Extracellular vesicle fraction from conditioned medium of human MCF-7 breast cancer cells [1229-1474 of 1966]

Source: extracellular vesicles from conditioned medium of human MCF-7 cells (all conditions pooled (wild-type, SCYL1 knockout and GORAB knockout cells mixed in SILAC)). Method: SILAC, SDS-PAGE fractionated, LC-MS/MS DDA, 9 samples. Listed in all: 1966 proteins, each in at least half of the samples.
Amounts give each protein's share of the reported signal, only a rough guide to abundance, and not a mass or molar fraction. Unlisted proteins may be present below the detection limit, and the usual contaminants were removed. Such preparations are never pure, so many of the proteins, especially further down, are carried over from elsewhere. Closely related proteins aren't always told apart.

| Rank | Gene name | Name | Abundance (ppm) | Seen in | Known location |
| --- | --- | --- | --- | --- | --- |
| 1229 | CD151 | CD151 antigen | 17 | 9/9 | cell membrane |
| 1230 | FAM120A | Constitutive coactivator of PPAR-gamma-like protein 1 | 17 | 9/9 | cytoplasm and cell membrane |
| 1231 | BROX | BRO1 domain-containing protein BROX | 17 | 9/9 | nucleus |
| 1232 | B4GAT1 | Beta-1,4-glucuronyltransferase 1 | 17 | 9/9 | Golgi |
| 1233 | GPRC5A | Retinoic acid-induced protein 3 | 17 | 9/9 | cell membrane and cytoplasmic vesicle membrane |
| 1234 | NUTF2 | Nuclear transport factor 2 | 17 | 8/9 | cytoplasm and cytosol |
| 1235 | NOP58 | Nucleolar protein 58 | 17 | 7/9 | nucleus and nucleolus |
| 1236 | UBE2N/UBE2NL | Ubiquitin-conjugating enzyme E2 N | 17 | 7/9 | nucleus and cytoplasm |
| 1237 | ATP5F1B | ATP synthase F(1) complex subunit beta, mitochondrial | 17 | 9/9 | mitochondrion |
| 1238 | TRA2B | Transformer-2 protein homolog beta | 17 | 8/9 | nucleus |
| 1239 | GALNS | N-acetylgalactosamine-6-sulfatase | 17 | 8/9 | lysosome |
| 1240 | ABCC1 | Multidrug resistance-associated protein 1 | 17 | 9/9 | cell membrane and basolateral cell membrane |
| 1241 | DNAH8 | Dynein axonemal heavy chain 8 | 17 | 9/9 | cytoplasm and cytoskeleton |
| 1242 | SIAE | Sialate O-acetylesterase | 16 | 6/9 | lysosome and cytoplasm |
| 1243 | GOLGA3 | Golgin subfamily A member 3 | 16 | 8/9 | cytoplasm and Golgi |
| 1244 | BLVRB | Flavin reductase (NADPH) | 16 | 9/9 | cytoplasm |
| 1245 | CALM1 | Calmodulin | 16 | 9/9 |  |
| 1246 | DEK | Protein DEK | 16 | 8/9 | nucleus |
| 1247 | PCDHB3 | Protocadherin beta-3 | 16 | 7/9 | cell membrane |
| 1248 | PDCD10 | Programmed cell death protein 10 | 16 | 7/9 | cytoplasm and Golgi |
| 1249 | SLC2A1 | Solute carrier family 2, facilitated glucose transporter member 1 | 16 | 8/9 | cell membrane and melanosome |
| 1250 | TOP2B | DNA topoisomerase 2-beta | 16 | 9/9 | nucleus and nucleolus |
| 1251 | REEP6 | Receptor expression-enhancing protein 6 | 16 | 7/9 | endoplasmic reticulum and cytoplasmic vesicle |
| 1252 | EIF3H | Eukaryotic translation initiation factor 3 subunit H | 16 | 9/9 | cytoplasm |
| 1253 | DUT | Deoxyuridine 5'-triphosphate nucleotidohydrolase, mitochondrial | 16 | 6/9 | nucleus and mitochondrion |
| 1254 | ANAPC1 | Anaphase-promoting complex subunit 1 | 16 | 9/9 |  |
| 1255 | SEC22B | Vesicle-trafficking protein SEC22b | 16 | 9/9 | endoplasmic reticulum and Golgi |
| 1256 | CISD2 | CDGSH iron-sulfur domain-containing protein 2 | 16 | 8/9 | endoplasmic reticulum and mitochondrion |
| 1257 | OGT | UDP-N-acetylglucosamine--peptide N-acetylglucosaminyltransferase 110 kDa subunit | 16 | 9/9 | nucleus and cytoplasm |
| 1258 | CAB39 | Calcium-binding protein 39 | 16 | 9/9 | cytoplasm |
| 1259 | HNRNPM | Heterogeneous nuclear ribonucleoprotein M | 16 | 7/9 | nucleus and nucleolus |
| 1260 | SLC25A6 | ADP/ATP translocase 3 | 16 | 5/9 | mitochondrion and membrane |
| 1261 | PRPF40A | Pre-mRNA-processing factor 40 homolog A | 16 | 9/9 | nucleus |
| 1262 | RPL36 | Large ribosomal subunit protein eL36 | 16 | 7/9 | cytoplasm and cytosol |
| 1263 | JAG1 | Protein jagged-1 | 16 | 8/9 | membrane and cell membrane |
| 1264 | RPL9 | Large ribosomal subunit protein uL6 | 15 | 8/9 | cytoplasm |
| 1265 | CLIC4 | Chloride intracellular channel protein 4 | 15 | 9/9 | cytoplasm and cytoskeleton |
| 1266 | PDXDC1 | Pyridoxal-dependent decarboxylase domain-containing protein 1 | 15 | 8/9 |  |
| 1267 | HIKESHI | Protein Hikeshi | 15 | 5/9 | cytoplasm and cytosol |
| 1268 | CTSC | Dipeptidyl peptidase 1 | 15 | 9/9 | lysosome |
| 1269 | OGFR | Opioid growth factor receptor | 15 | 9/9 | cytoplasm and nucleus |
| 1270 | HABP2 | Factor VII-activating protease | 15 | 9/9 | secreted |
| 1271 | MYH10 | Myosin-10 | 15 | 7/9 | cell projection and lamellipodium |
| 1272 | SCFD1 | Sec1 family domain-containing protein 1 | 15 | 9/9 | cytoplasm and endoplasmic reticulum |
| 1273 | IWS1 | Protein IWS1 homolog | 15 | 9/9 | nucleus |
| 1274 | IARS2 | Isoleucine--tRNA ligase, mitochondrial | 15 | 9/9 | mitochondrion |
| 1275 | MVB12A | Multivesicular body subunit 12A | 15 | 9/9 | cytoplasm and nucleus |
| 1276 | OS9 | Protein OS-9 | 15 | 7/9 | endoplasmic reticulum |
| 1277 | ITGB4 | Integrin beta-4 | 15 | 9/9 | cell membrane and cell junction |
| 1278 | GAK | Cyclin-G-associated kinase | 15 | 8/9 | cytoplasm and perinuclear region |
| 1279 | ERBB2 | Receptor tyrosine-protein kinase erbB-2 | 15 | 8/9 | cell membrane and cell projection |
| 1280 | PSME4 | Proteasome activator complex subunit 4 | 15 | 9/9 | cytoplasm and cytosol |
| 1281 | SEC24A | Protein transport protein Sec24A | 15 | 9/9 | cytoplasmic vesicle and copii-coated vesicle membrane |
| 1282 | TSPAN14 | Tetraspanin-14 | 15 | 7/9 | cell membrane |
| 1283 | APOD | Apolipoprotein D | 15 | 9/9 | secreted |
| 1284 | ELAC2 | Zinc phosphodiesterase ELAC protein 2 | 15 | 9/9 | mitochondrion and nucleus |
| 1285 | CA12 | Carbonic anhydrase 12 | 15 | 8/9 | membrane and cell membrane |
| 1286 | WASHC2A/WASHC2C | WASH complex subunit 2A | 15 | 7/9 | early endosome membrane and cell membrane |
| 1287 | EIF2B1 | Translation initiation factor eIF2B subunit alpha | 15 | 9/9 | cytoplasm and cytosol |
| 1288 | LSR | Lipolysis-stimulated lipoprotein receptor | 15 | 8/9 | cell membrane and cell junction |
| 1289 | DRG1 | Developmentally-regulated GTP-binding protein 1 | 15 | 8/9 | nucleus and cytoplasm |
| 1290 | POLR1A | DNA-directed RNA polymerase I subunit RPA1 | 14 | 9/9 | nucleus and nucleolus |
| 1291 | TCERG1 | Transcription elongation regulator 1 | 14 | 7/9 | nucleus |
| 1292 | PAPSS1 | Bifunctional 3'-phosphoadenosine 5'-phosphosulfate synthase 1 | 14 | 9/9 |  |
| 1293 | DBN1 | Drebrin | 14 | 9/9 | cytoplasm and cell projection |
| 1294 | TXLNA | Alpha-taxilin | 14 | 9/9 |  |
| 1295 | TAF4B | Transcription initiation factor TFIID subunit 4B | 14 | 5/9 | nucleus and cytoplasm |
| 1296 | RTCB | RNA-splicing ligase RtcB homolog | 14 | 9/9 | nucleus and cytoplasm |
| 1297 | RAP1GDS1 | Rap1 GTPase-GDP dissociation stimulator 1 | 14 | 9/9 | cytoplasm and cytosol |
| 1298 | HSPA13 | Heat shock 70 kDa protein 13 | 14 | 9/9 | microsome and endoplasmic reticulum |
| 1299 | LRP5 | Low-density lipoprotein receptor-related protein 5 | 14 | 9/9 | membrane and endoplasmic reticulum |
| 1300 | COPS7A | COP9 signalosome complex subunit 7a | 14 | 7/9 | cytoplasm and nucleus |
| 1301 | PURA | Transcriptional activator protein Pur-alpha | 14 | 9/9 | nucleus |
| 1302 | STX4 | Syntaxin-4 | 14 | 7/9 | cell membrane and cell projection |
| 1303 | EVPL | Envoplakin | 14 | 8/9 | cell junction and desmosome |
| 1304 | RAB21 | Ras-related protein Rab-21 | 14 | 6/9 | endoplasmic reticulum and Golgi |
| 1305 | SKIC8 | Superkiller complex protein 8 | 14 | 6/9 | nucleus and cytoplasm |
| 1306 | HMGCS1 | Hydroxymethylglutaryl-CoA synthase, cytoplasmic | 14 | 9/9 | cytoplasm |
| 1307 | VAPB | Vesicle-associated membrane protein-associated protein B/C | 14 | 7/9 | endoplasmic reticulum |
| 1308 | DHX36 | ATP-dependent DNA/RNA helicase DHX36 | 14 | 9/9 | nucleus and cytoplasm |
| 1309 | CSNK1A1 | Casein kinase I isoform alpha | 14 | 8/9 | cytoplasm and cytoskeleton |
| 1310 | CBS | Cystathionine beta-synthase | 14 | 9/9 | cytoplasm and nucleus |
| 1311 | PUF60 | Poly(U)-binding-splicing factor PUF60 | 14 | 9/9 | nucleus |
| 1312 | C1QBP | Complement component 1 Q subcomponent-binding protein, mitochondrial | 14 | 7/9 | mitochondrion and nucleus |
| 1313 | LLGL1 | Lethal(2) giant larvae protein homolog 1 | 14 | 8/9 | early endosome membrane and Golgi |
| 1314 | FARSB | Phenylalanine--tRNA ligase beta subunit | 14 | 9/9 | cytoplasm |
| 1315 | GNA14 | Guanine nucleotide-binding protein subunit alpha-14 | 14 | 7/9 |  |
| 1316 | DIP2C | Disco-interacting protein 2 homolog C | 14 | 9/9 |  |
| 1317 | CUL2 | Cullin-2 | 14 | 9/9 | nucleus |
| 1318 | PACSIN3 | Protein kinase C and casein kinase substrate in neurons protein 3 | 14 | 9/9 | cytoplasm and cell membrane |
| 1319 | TCOF1 | Treacle protein | 14 | 8/9 | nucleus and nucleolus |
| 1320 | COG3 | Conserved oligomeric Golgi complex subunit 3 | 13 | 8/9 | Golgi |
| 1321 | PAFAH1B3 | Platelet-activating factor acetylhydrolase IB subunit alpha1 | 13 | 9/9 | cytoplasm |
| 1322 | ERO1A | ERO1-like protein alpha | 13 | 9/9 | endoplasmic reticulum and Golgi |
| 1323 | SNX5 | Sorting nexin-5 | 13 | 8/9 | endosome and early endosome |
| 1324 | LSM3 | U6 snRNA-associated Sm-like protein LSm3 | 13 | 7/9 | nucleus |
| 1325 | GLUD1/GLUD2 | Glutamate dehydrogenase 1, mitochondrial | 13 | 8/9 | mitochondrion and endoplasmic reticulum |
| 1326 | TENM3 | Teneurin-3 | 13 | 9/9 | cell membrane and cell projection |
| 1327 | S100A10 | Protein S100-A10 | 13 | 7/9 |  |
| 1328 | SLC52A2 | Solute carrier family 52, riboflavin transporter, member 2 | 13 | 8/9 | cell membrane |
| 1329 | NRBP1 | Nuclear receptor-binding protein | 13 | 9/9 | cytoplasm and cell cortex |
| 1330 | DICER1 | Endoribonuclease Dicer | 13 | 9/9 | cytoplasm and perinuclear region |
| 1331 | ELAPOR1 | Endosome/lysosome-associated apoptosis and autophagy regulator 1 | 13 | 7/9 | cell membrane and late endosome membrane |
| 1332 | MARCKSL1 | MARCKS-related protein | 13 | 9/9 | cytoplasm and cytoskeleton |
| 1333 | RAP1B/RAP1BL | Ras-related protein Rap-1b | 13 | 5/9 | cell membrane and cytoplasm |
| 1334 | NINJ1 | Ninjurin-1 | 13 | 6/9 | cell membrane and synaptic cell membrane |
| 1335 | HDDC2 | 5'-deoxynucleotidase HDDC2 | 13 | 7/9 |  |
| 1336 | PACSIN2 | Protein kinase C and casein kinase substrate in neurons protein 2 | 13 | 9/9 | cytoplasm and cytoskeleton |
| 1337 | CLTB | Clathrin light chain B | 13 | 5/9 | cytoplasmic vesicle membrane and membrane |
| 1338 | PRMT6 | Protein arginine N-methyltransferase 6 | 13 | 7/9 | nucleus |
| 1339 | PAIP1 | Polyadenylate-binding protein-interacting protein 1 | 13 | 8/9 | cytoplasm |
| 1340 | CRYZ | Quinone oxidoreductase | 13 | 8/9 | cytoplasm |
| 1341 | RBM8A | RNA-binding protein 8A | 13 | 5/9 | nucleus and cytoplasm |
| 1342 | CHLSN | Protein cholesin | 13 | 9/9 | secreted |
| 1343 | ABCA1 | Phospholipid-transporting ATPase ABCA1 | 13 | 7/9 | cell membrane and endosome |
| 1344 | GALNT7 | N-acetylgalactosaminyltransferase 7 | 13 | 9/9 | Golgi |
| 1345 | PPM1A | Protein phosphatase 1A | 12 | 9/9 | nucleus and cytoplasm |
| 1346 | KHSRP | Far upstream element-binding protein 2 | 12 | 6/9 | nucleus and cytoplasm |
| 1347 | SNRPA | U1 small nuclear ribonucleoprotein A | 12 | 8/9 | nucleus |
| 1348 | CD99 | CD99 antigen | 12 | 9/9 | membrane |
| 1349 | LUC7L3 | Luc7-like protein 3 | 12 | 7/9 | nucleus |
| 1350 | NAPA | Alpha-soluble NSF attachment protein | 12 | 8/9 | cell membrane |
| 1351 | GET4 | Golgi to ER traffic protein 4 homolog | 12 | 6/9 | cytoplasm and cytosol |
| 1352 | GMPR2 | GMP reductase 2 | 12 | 9/9 |  |
| 1353 | MINK1 | Misshapen-like kinase 1 | 12 | 9/9 | cytoplasm and postsynaptic density |
| 1354 | DCXR | L-xylulose reductase | 12 | 7/9 | membrane |
| 1355 | ECHS1 | Enoyl-CoA hydratase, mitochondrial | 12 | 6/9 | mitochondrion |
| 1356 | MYADM | Myeloid-associated differentiation marker | 12 | 6/9 | membrane |
| 1357 | DBNL | Drebrin-like protein | 12 | 8/9 | cytoplasm and cytoskeleton |
| 1358 | LTBP3 | Latent-transforming growth factor beta-binding protein 3 | 12 | 9/9 | secreted and extracellular space |
| 1359 | PSPH | Phosphoserine phosphatase | 12 | 7/9 | cytoplasm and cytosol |
| 1360 | ARRB1 | Beta-arrestin-1 | 12 | 8/9 | cytoplasm and nucleus |
| 1361 | ATP8B1 | Phospholipid-transporting ATPase IC | 12 | 9/9 | cell membrane and apical cell membrane |
| 1362 | FAM91A1 | Protein FAM91A1 | 12 | 9/9 | Golgi and cytoplasmic vesicle |
| 1363 | ENOPH1 | Enolase-phosphatase E1 | 12 | 8/9 | cytoplasm and nucleus |
| 1364 | MAPRE1 | Microtubule-associated protein RP/EB family member 1 | 12 | 8/9 | cytoplasm and cytoskeleton |
| 1365 | U2SURP | U2 snRNP-associated SURP motif-containing protein | 12 | 8/9 | nucleus |
| 1366 | HS6ST1 | Heparan-sulfate 6-O-sulfotransferase 1 | 11 | 9/9 | membrane |
| 1367 | WDR5 | WD repeat-containing protein 5 | 11 | 9/9 | nucleus |
| 1368 | PPP6R2 | Serine/threonine-protein phosphatase 6 regulatory subunit 2 | 11 | 6/9 | cytoplasm |
| 1369 | HDGFL2 | Hepatoma-derived growth factor-related protein 2 | 11 | 9/9 | nucleus and cytoplasm |
| 1370 | CST3 | Cystatin-C | 11 | 5/9 | secreted |
| 1371 | CORO7 | Coronin-7 | 11 | 9/9 | Golgi and cytoplasmic vesicle |
| 1372 | ACAN | Aggrecan core protein | 11 | 9/9 | secreted and extracellular space |
| 1373 | LUC7L2 | Putative RNA-binding protein Luc7-like 2 | 11 | 8/9 | nucleus and nucleoplasm |
| 1374 | AIMP1 | Aminoacyl tRNA synthase complex-interacting multifunctional protein 1 | 11 | 5/9 | nucleus and cytoplasm |
| 1375 | USP34 | Ubiquitin carboxyl-terminal hydrolase 34 | 11 | 7/9 |  |
| 1376 | UBR5 | E3 ubiquitin-protein ligase UBR5 | 11 | 9/9 | nucleus and cytoplasm |
| 1377 | CAST | Calpastatin | 11 | 9/9 |  |
| 1378 | UBR1 | E3 ubiquitin-protein ligase UBR1 | 11 | 9/9 | cytoplasm and cytosol |
| 1379 | CCDC6 | Coiled-coil domain-containing protein 6 | 11 | 9/9 | cytoplasm and cytoskeleton |
| 1380 | MARCKS | Myristoylated alanine-rich C-kinase substrate | 11 | 9/9 | cell membrane and cytoplasm |
| 1381 | MDN1 | Midasin | 11 | 7/9 | nucleus and nucleolus |
| 1382 | PITRM1 | Presequence protease, mitochondrial | 11 | 9/9 | mitochondrion |
| 1383 | INTS3 | Integrator complex subunit 3 | 11 | 9/9 | nucleus and cytoplasm |
| 1384 | GIPC1 | PDZ domain-containing protein GIPC1 | 11 | 8/9 | cytoplasm and membrane |
| 1385 | RBM34 | RNA-binding protein 34 | 11 | 9/9 | nucleus and nucleolus |
| 1386 | POLD1 | DNA polymerase delta catalytic subunit | 11 | 7/9 | nucleus |
| 1387 | CYRIB | CYFIP-related Rac1 interactor B | 11 | 8/9 | membrane and mitochondrion |
| 1388 | FBXO22 | F-box only protein 22 | 11 | 9/9 | cytoplasm and nucleus |
| 1389 | DCTN4 | Dynactin subunit 4 | 11 | 8/9 | cytoplasm and cytoskeleton |
| 1390 | ASNS | Asparagine synthetase [glutamine-hydrolyzing] | 11 | 9/9 |  |
| 1391 | GNA11 | Guanine nucleotide-binding protein subunit alpha-11 | 11 | 9/9 | cell membrane and cytoplasm |
| 1392 | RAB13 | Ras-related protein Rab-13 | 11 | 6/9 | cell membrane and cytoplasmic vesicle membrane |
| 1393 | HERC1 | Probable E3 ubiquitin-protein ligase HERC1 | 11 | 9/9 | membrane and cytoplasm |
| 1394 | PTPN11 | Tyrosine-protein phosphatase non-receptor type 11 | 11 | 9/9 | cytoplasm and nucleus |
| 1395 | PDCD6 | Programmed cell death protein 6 | 11 | 6/9 | endoplasmic reticulum and cytoplasmic vesicle |
| 1396 | PLA2G15 | Lysosomal phospholipase A and acyltransferase | 11 | 9/9 | lysosome and secreted |
| 1397 | EIF2A | Eukaryotic translation initiation factor 2A | 11 | 9/9 |  |
| 1398 | RPP30 | Ribonuclease P protein subunit p30 | 10 | 6/9 | nucleus and nucleolus |
| 1399 | RAD21 | Double-strand-break repair protein rad21 homolog | 10 | 7/9 | nucleus and chromosome |
| 1400 | EXOSC2 | Exosome complex component RRP4 | 10 | 9/9 | cytoplasm and nucleus |
| 1401 | HIP1 | Huntingtin-interacting protein 1 | 10 | 9/9 | cytoplasm and nucleus |
| 1402 | DNM1L | Dynamin-1-like protein | 10 | 8/9 | cytoplasm and cytosol |
| 1403 | NLGN2 | Neuroligin-2 | 10 | 6/9 | cell membrane and postsynaptic cell membrane |
| 1404 | ARPC5 | Actin-related protein 2/3 complex subunit 5 | 10 | 7/9 | cytoplasm and cytoskeleton |
| 1405 | LGALS1 | Galectin-1 | 10 | 5/9 | secreted and extracellular space |
| 1406 | MAPK1 | Mitogen-activated protein kinase 1 | 10 | 9/9 | cytoplasm and cytoskeleton |
| 1407 | SOD2 | Superoxide dismutase [Mn], mitochondrial | 10 | 5/9 | mitochondrion |
| 1408 | COPG2 | Coatomer subunit gamma-2 | 10 | 8/9 | cytoplasm and cytosol |
| 1409 | NCSTN | Nicastrin | 10 | 9/9 | membrane and cytoplasmic vesicle membrane |
| 1410 | IQGAP3 | Ras GTPase-activating-like protein IQGAP3 | 10 | 9/9 |  |
| 1411 | MET | Hepatocyte growth factor receptor | 10 | 6/9 | membrane and secreted |
| 1412 | PCDHGC3 | Protocadherin gamma-C3 | 10 | 6/9 | cell membrane |
| 1413 | DTD1 | D-aminoacyl-tRNA deacylase 1 | 10 | 7/9 | nucleus and cytoplasm |
| 1414 | PMM2 | Phosphomannomutase 2 | 10 | 7/9 | cytoplasm |
| 1415 | ALDH7A1 | Alpha-aminoadipic semialdehyde dehydrogenase | 10 | 9/9 | cytoplasm and cytosol |
| 1416 | PBDC1 | Protein PBDC1 | 10 | 6/9 |  |
| 1417 | POLR2A | DNA-directed RNA polymerase II subunit RPB1 | 10 | 9/9 | nucleus and cytoplasm |
| 1418 | AIFM1 | Apoptosis-inducing factor 1, mitochondrial | 9.9 | 8/9 | mitochondrion and cytoplasm |
| 1419 | VPS37B | Vacuolar protein sorting-associated protein 37B | 9.9 | 6/9 | late endosome membrane |
| 1420 | S100A11 | Protein S100-A11 | 9.9 | 6/9 | cytoplasm and nucleus |
| 1421 | COX5A | Cytochrome c oxidase subunit 5A, mitochondrial | 9.8 | 9/9 | mitochondrion |
| 1422 | RAE1 | mRNA export factor RAE1 | 9.8 | 9/9 | cytoplasm and nucleus |
| 1423 | MPZL1 | Myelin protein zero-like protein 1 | 9.8 | 6/9 | membrane |
| 1424 | KIF4A | Chromosome-associated kinesin KIF4A | 9.7 | 9/9 | nucleus and cytoplasm |
| 1425 | PAPOLA | Poly(A) polymerase alpha | 9.7 | 8/9 | cytoplasm and nucleus |
| 1426 | CBX5 | Chromobox protein homolog 5 | 9.6 | 6/9 | nucleus and chromosome |
| 1427 | IL1RAP | Interleukin-1 receptor accessory protein | 9.6 | 8/9 | cell membrane and secreted |
| 1428 | HADH | Hydroxyacyl-coenzyme A dehydrogenase, mitochondrial | 9.6 | 6/9 | mitochondrion |
| 1429 | HSD17B4 | Peroxisomal multifunctional enzyme type 2 | 9.6 | 8/9 | peroxisome |
| 1430 | RPL31 | Large ribosomal subunit protein eL31 | 9.5 | 6/9 | cytoplasm |
| 1431 | SKP1 | S-phase kinase-associated protein 1 | 9.5 | 7/9 |  |
| 1432 | CACNA2D1 | Voltage-dependent calcium channel subunit alpha-2/delta-1 | 9.4 | 7/9 | membrane and cell membrane |
| 1433 | CRIM1 | Cysteine-rich motor neuron 1 protein | 9.4 | 8/9 | secreted and cell membrane |
| 1434 | SNRPG/SNRPGP15 | Small nuclear ribonucleoprotein G | 9.4 | 6/9 | cytoplasm and cytosol |
| 1435 | PTMS | Parathymosin | 9.3 | 7/9 |  |
| 1436 | VPS8 | Vacuolar protein sorting-associated protein 8 homolog | 9.3 | 5/9 | early endosome |
| 1437 | MSH2 | DNA mismatch repair protein Msh2 | 9.3 | 8/9 | nucleus and chromosome |
| 1438 | SLC4A1AP | Kanadaptin | 9.3 | 9/9 | nucleus and cytoplasm |
| 1439 | XPO4 | Exportin-4 | 9.2 | 8/9 | cytoplasm and nucleus |
| 1440 | RAB5A | Ras-related protein Rab-5A | 9.2 | 7/9 | cell membrane and early endosome membrane |
| 1441 | KIFBP | KIF-binding protein | 9.2 | 7/9 | cytoplasm and cytoskeleton |
| 1442 | ATG7 | Ubiquitin-like modifier-activating enzyme ATG7 | 9.1 | 7/9 | cytoplasm and preautophagosomal structure |
| 1443 | TUBA3E | Tubulin alpha-3E chain | 9.1 | 6/9 | cytoplasm and cytoskeleton |
| 1444 | SNRPA1 | U2 small nuclear ribonucleoprotein A' | 9 | 7/9 | nucleus |
| 1445 | VIRMA | Protein virilizer homolog | 9 | 9/9 | nucleus and nucleoplasm |
| 1446 | GPD1L | Glycerol-3-phosphate dehydrogenase 1-like protein | 9 | 7/9 | cytoplasm |
| 1447 | SRSF9 | Serine/arginine-rich splicing factor 9 | 8.9 | 6/9 | nucleus |
| 1448 | INTS1 | Integrator complex subunit 1 | 8.9 | 5/9 | nucleus |
| 1449 | SDCBP2 | Syntenin-2 | 8.9 | 5/9 | cytoplasm and nucleus |
| 1450 | SNX1 | Sorting nexin-1 | 8.9 | 9/9 | endosome membrane and Golgi |
| 1451 | ERGIC1 | Endoplasmic reticulum-Golgi intermediate compartment protein 1 | 8.9 | 5/9 | endoplasmic reticulum and Golgi |
| 1452 | TJP1 | Tight junction protein 1 | 8.8 | 9/9 | cell membrane and cell junction |
| 1453 | BZW2 | eIF5-mimic protein 1 | 8.8 | 9/9 | cytoplasm |
| 1454 | SEC24B | Protein transport protein Sec24B | 8.7 | 7/9 | cytoplasmic vesicle and copii-coated vesicle membrane |
| 1455 | TRNT1 | CCA tRNA nucleotidyltransferase 1, mitochondrial | 8.7 | 8/9 | mitochondrion and cytoplasm |
| 1456 | ERH | Enhancer of rudimentary homolog | 8.7 | 7/9 | nucleus |
| 1457 | WDR11 | WD repeat-containing protein 11 | 8.7 | 7/9 | cytoplasm and cytoskeleton |
| 1458 | PPME1 | Protein phosphatase methylesterase 1 | 8.7 | 7/9 |  |
| 1459 | DOCK7 | Dedicator of cytokinesis protein 7 | 8.7 | 8/9 | cell projection and axon |
| 1460 | PRDX3 | Thioredoxin-dependent peroxide reductase, mitochondrial | 8.6 | 7/9 | mitochondrion and cytoplasm |
| 1461 | PFDN2 | Prefoldin subunit 2 | 8.6 | 6/9 | nucleus and cytoplasm |
| 1462 | GRHPR | Glyoxylate reductase/hydroxypyruvate reductase | 8.5 | 9/9 |  |
| 1463 | HMBS | Porphobilinogen deaminase | 8.5 | 8/9 | cytoplasm and cytosol |
| 1464 | PROCR | Endothelial protein C receptor | 8.5 | 6/9 | membrane |
| 1465 | CNP | 2',3'-cyclic-nucleotide 3'-phosphodiesterase | 8.5 | 7/9 | membrane and melanosome |
| 1466 | GET3 | ATPase GET3 | 8.5 | 9/9 | cytoplasm and endoplasmic reticulum |
| 1467 | ENO2 | Gamma-enolase | 8.4 | 7/9 | cytoplasm and cell membrane |
| 1468 | SGSH | N-sulphoglucosamine sulphohydrolase | 8.4 | 9/9 | lysosome |
| 1469 | PIK3R4 | Phosphoinositide 3-kinase regulatory subunit 4 | 8.3 | 7/9 | late endosome and cytoplasmic vesicle |
| 1470 | PRRC2C | Protein PRRC2C | 8.2 | 5/9 | cytoplasm and stress granule |
| 1471 | TRIO | Triple functional domain protein | 8.2 | 9/9 | cytoplasm and cell projection |
| 1472 | NSFL1C | NSFL1 cofactor p47 | 8.1 | 8/9 | nucleus and Golgi |
| 1473 | CC2D1A | Coiled-coil and C2 domain-containing protein 1A | 8.1 | 9/9 | cytoplasm and nucleus |
| 1474 | SLC16A1 | Monocarboxylate transporter 1 | 8.1 | 9/9 | cell membrane and basolateral cell membrane |